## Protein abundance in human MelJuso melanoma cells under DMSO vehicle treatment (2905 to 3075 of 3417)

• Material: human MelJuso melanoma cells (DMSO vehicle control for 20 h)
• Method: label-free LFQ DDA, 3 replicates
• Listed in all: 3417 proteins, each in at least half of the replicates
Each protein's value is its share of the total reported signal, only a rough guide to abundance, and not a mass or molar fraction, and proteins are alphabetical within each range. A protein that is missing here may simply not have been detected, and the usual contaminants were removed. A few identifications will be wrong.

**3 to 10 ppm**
Lysophosphatidylserine lipase ABHD12 (ABHD12); Abl interactor 1 (ABI1); Adipose-secreted signaling protein (ADISSP); Actin filament-associated protein 1 (AFAP1); ATPase family gene 2 protein homolog B (AFG2B); AMP deaminase 2 (AMPD2); Serine/threonine-protein phosphatase 6 regulatory ankyrin repeat subunit A (ANKRD28); Ankyrin repeat domain-containing protein 45 (ANKRD45); DNA dC->dU-editing enzyme APOBEC-3B (APOBEC3B); Arfaptin-2 (ARFIP2); Rho GTPase-activating protein 29 (ARHGAP29); Rho guanine nucleotide exchange factor 7 (ARHGEF7); E3 ubiquitin-protein ligase ARIH1 (ARIH1); Armadillo repeat-containing protein 10 (ARMC10); Brain acid soluble protein 1 (BASP1); B-cell CLL/lymphoma 7 protein family member C (BCL7C); Flavin reductase (NADPH) (BLVRB); Lys-63-specific deubiquitinase BRCC36 (BRCC3); TATA-binding protein-associated factor 172 (BTAF1); 18S rRNA (guanine-N(7))-methyltransferase (BUD23); Nuclear nucleic acid-binding protein C1D (C1D).
UPF0598 protein C8orf82 (C8orf82); Calcium/calmodulin-dependent protein kinase type II subunit gamma (CAMK2G); Coiled-coil domain-containing protein 71 (CCDC71); Coiled-coil domain-containing protein 9B (CCDC9B); Cyclin-T1 (CCNT1); Cyclin-dependent kinase 4 (CDK4); Centrosomal protein of 164 kDa (CEP164); CGG triplet repeat-binding protein 1 (CGGBP1); Protein cholesin (CHLSN); Charged multivesicular body protein 1a (CHMP1A); CLIP-associating protein 1 (CLASP1); CLIP-associating protein 2 (CLASP2); COMM domain-containing protein 8 (COMMD8); CTP synthase 2 (CTPS2); Copper homeostasis protein cutC homolog (CUTC); Spliceosome-associated protein CWC27 homolog (CWC27); Protein DDI1 homolog 2 (DDI2); ATP-dependent RNA helicase DDX55 (DDX55); Disco-interacting protein 2 homolog B (DIP2B); Dystrophin (DMD); Mitochondrial import inner membrane translocase subunit TIM14 (DNAJC19).
Dedicator of cytokinesis protein 5 (DOCK5); Developmentally-regulated GTP-binding protein 2 (DRG2); Cytoplasmic dynein 1 light intermediate chain 2 (DYNC1LI2); Transmembrane 9 superfamily member (E9PSI1); Engulfment and cell motility protein 2 (ELMO2); ER membrane protein complex subunit 3 (EMC3); ER membrane protein complex subunit 6 (EMC6); Echinoderm microtubule-associated protein-like 2 (EML2); Enolase-phosphatase E1 (ENOPH1); Exocyst complex component 1 (EXOC1); Exocyst complex component 2 (EXOC2); Exocyst complex component 8 (EXOC8); Oxaloacetate tautomerase FAHD1, mitochondrial (FAHD1); rRNA-processing protein FCF1 homolog (FCF1); Four and a half LIM domains protein 2 (FHL2); Lysosomal alpha-glucosidase (GAA); N-acetylgalactosaminyltransferase 7 (GALNT7); Ribosome-releasing factor 2, mitochondrial (GFM2); Glucosamine-6-phosphate deaminase 2 (GNPDA2); HEAT repeat-containing protein 6 (HEATR6); Protein Hikeshi (HIKESHI).
Putative heat shock protein HSP 90-alpha A4 (HSP90AA4P); Interferon-induced protein with tetratricopeptide repeats 5 (IFIT5); Integrator complex subunit 11 (INTS11); Integrator complex subunit 13 (INTS13); Integrator complex subunit 2 (INTS2); Bifunctional arginine demethylase and lysyl-hydroxylase JMJD6 (JMJD6); Kinesin-like protein KIF21A (KIF21A); Kinesin-like protein KIF2C (KIF2C); Lysine-rich nucleolar protein 1 (KNOP1); La-related protein 4B (LARP4B); Lysophosphatidylcholine acyltransferase 1 (LPCAT1); Acyl-CoA:lysophosphatidylglycerol acyltransferase 1 (LPGAT1); Lipoma-preferred partner (LPP); U6 snRNA-associated Sm-like protein LSm1 (LSM1); MAP7 domain-containing protein 1 (MAP7D1); E3 ubiquitin-protein ligase MARCHF5 (MARCHF5); Mediator of DNA damage checkpoint protein 1 (MDC1); tRNA (guanine-N(7)-)-methyltransferase (METTL1); N(6)-adenosine-methyltransferase catalytic subunit METTL3 (METTL3); E3 ubiquitin-protein ligase MIB2 (MIB2); Mitochondrial intermediate peptidase (MIPEP).
Protein MON2 homolog (MON2); MRG/MORF4L-binding protein (MRGBP); Large ribosomal subunit protein uL2m (MRPL2); Large ribosomal subunit protein bL27m (MRPL27); Large ribosomal subunit protein bL33m (MRPL33); Small ribosomal subunit protein bS21m (MRPS21); Myb/SANT-like DNA-binding domain-containing protein 2 (MSANTD2); Myelin expression factor 2 (MYEF2); N-acetyl-D-glucosamine kinase (NAGK); NADH dehydrogenase [ubiquinone] 1 alpha subcomplex subunit 2 (NDUFA2); Protein arginine methyltransferase NDUFAF7, mitochondrial (NDUFAF7); E3 ubiquitin-protein ligase NEDD4-like (NEDD4L); NFU1 iron-sulfur cluster scaffold homolog, mitochondrial (NFU1); Nuclear transcription factor Y subunit gamma (NFYC); Glucocorticoid receptor (NR3C1); 5'-nucleotidase domain-containing protein 1 (NT5DC1); Acyl-coenzyme A diphosphatase NUDT19 (NUDT19); Diphosphoinositol polyphosphate phosphohydrolase 2 (NUDT4/NUDT11/NUDT10); Protein odr-4 homolog (ODR4); Pericentriolar material 1 protein (PCM1); PHD finger protein 3 (PHF3).
Phosphatidylinositol 4-kinase type 2-alpha (PI4K2A); Bifunctional polynucleotide phosphatase/kinase (PNKP); Nuclear envelope pore membrane protein POM 121C (POM121C); Peptidyl-prolyl cis-trans isomerase E (PPIE); Protein phosphatase inhibitor 2 family member B (PPP1R2B/PPP1R2); Serine/threonine-protein phosphatase 2A 65 kDa regulatory subunit A beta isoform (PPP2R1B); Calcineurin subunit B type 1 (PPP3R1); Guanine nucleotide-exchange factor SEC12 (PREB); 5'-AMP-activated protein kinase subunit beta-1 (PRKAB1); Endothelial protein C receptor (PROCR); Phosphoribosyl pyrophosphate synthase-associated protein 1 (PRPSAP1); Parathymosin (PTMS); Receptor-type tyrosine-protein phosphatase F (PTPRF); Queuine tRNA-ribosyltransferase accessory subunit 2 (QTRT2); Rab11 family-interacting protein 5 (RAB11FIP5); Rab3 GTPase-activating protein catalytic subunit (RAB3GAP1); Ras-related protein Rab-8B (RAB8B); Geranylgeranyl transferase type-2 subunit beta (RABGGTB); RNA binding protein fox-1 homolog 2 (RBFOX2/RBFOX1/RBFOX3); RNA-binding protein 7 (RBM7); Reticulophagy regulator 3 (RETREG3).
Chaperone Ric-8A (RIC8A); Regulator of MON1-CCZ1 complex (RMC1); E3 ubiquitin-protein ligase RNF114 (RNF114); E3 ubiquitin-protein ligase RNF213 (RNF213); Probable ribosome biogenesis protein RLP24 (RSL24D1); Runt-related transcription factor 1 (RUNX1); Protein SAAL1 (SAAL1); Syntenin-1 (SDCBP); Protein sel-1 homolog 1 (SEL1L); Endophilin-B1 (SH3GLB1); Endophilin-B2 (SH3GLB2); Mitochondrial dicarboxylate carrier (SLC25A10); Mitochondrial ornithine transporter 1 (SLC25A15); Metal cation symporter ZIP14 (SLC39A14); Mothers against decapentaplegic homolog 2 (SMAD2); SWI/SNF-related matrix-associated actin-dependent regulator of chromatin subfamily D member 2 (SMARCD2); Nonsense-mediated mRNA decay factor SMG9 (SMG9); Sperm protein associated with the nucleus on the X chromosome B1 (SPANXB1); Signal peptide peptidase-like 2A (SPPL2A); SPRY domain-containing protein 4 (SPRYD4); Steroid receptor RNA activator 1 (SRA1).
Striatin-4 (STRN4); Phosphatidate cytidylyltransferase, mitochondrial (TAMM41); Tapasin (TAPBP); Threonine--tRNA ligase, mitochondrial (TARS2); TBC1 domain family member 17 (TBC1D17); Testis-expressed protein 2 (TEX2); Alpha-globin transcription factor CP2 (TFCP2); Tuftelin-interacting protein 11 (TFIP11); Serine/threonine-protein kinase tousled-like 2 (TLK2); TNFAIP3-interacting protein 1 (TNIP1); Trinucleotide repeat-containing gene 6A protein (TNRC6A); Ubiquitin conjugation factor E4 B (UBE4B); Ubiquitin-like protein 7 (UBL7); UBX domain-containing protein 4 (UBXN4); UBX domain-containing protein 6 (UBXN6); Protein VAC14 homolog (VAC14); VPS35 endosomal protein-sorting factor-like (VPS35L); WAS protein family homolog 6 (WASH6P/WASH3P/WASH2P/…); WASH complex subunit 2A (WASHC2A/WASHC2C); DNA repair protein XRCC4 (XRCC4); Transcriptional repressor protein YY1 (YY1).
Zinc finger C3HC-type protein 1 (ZC3HC1); Zinc finger protein 14 homolog (ZFP14); Zinc-regulated GTPase metalloprotein activator 1A (ZNG1A/ZNG1B/ZNG1E/…).